# Quaking related 58E-2, isoform A (qkr58E-2), Drosophila melanogaster

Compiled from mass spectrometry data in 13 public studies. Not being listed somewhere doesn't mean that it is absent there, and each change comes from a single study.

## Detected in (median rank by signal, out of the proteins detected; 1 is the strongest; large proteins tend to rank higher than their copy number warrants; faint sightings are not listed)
- head; #1600 of 5300 (3 studies, 1400 to 1900)
- testis; #1800 of 5700 (1 study)
- S2R+ cells; #1800 of 4200 (1 study)
- flight muscle; #1400 of 2200 (1 study)
- prepupa; #3100 of 6900 (1 study)

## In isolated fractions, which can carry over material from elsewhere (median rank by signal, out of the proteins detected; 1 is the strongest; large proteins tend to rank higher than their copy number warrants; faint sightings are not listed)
- L2-4 cells, chromatin; #540 of 3400 (1 study)
- S2 cells, lipid droplets; #870 of 4100 (1 study)

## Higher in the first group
- Drosophila S2R+ cells; Fl(2)d knockdown vs lacZ control knockdown: 1.7-fold (n=4)

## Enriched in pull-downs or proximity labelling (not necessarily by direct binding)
- NeutrAvidin pull-downs of biotinylated proteins from fat body of Drosophila melanogaster larvae 0 h after wing imaginal disc ablation; cytosolic V5-TurboID vs lacZ without TurboID: 9-fold (n=3)
- DNA pull-downs of in vitro assembled chromatin from Drosophila melanogaster embryo extract incubated with adult head nuclear extract; meta-loop anchor L34_A39 DNA vs control DNA pull-down: 2.1-fold (n=3)
- nucleic acid affinity pull-downs from lysates of Drosophila melanogaster S2 cells; poly(A:U) vs poly(U): 110-fold (n=3)

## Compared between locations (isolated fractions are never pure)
- Drosophila melanogaster; jump muscle vs flight muscle: 1.7-fold higher (n=2)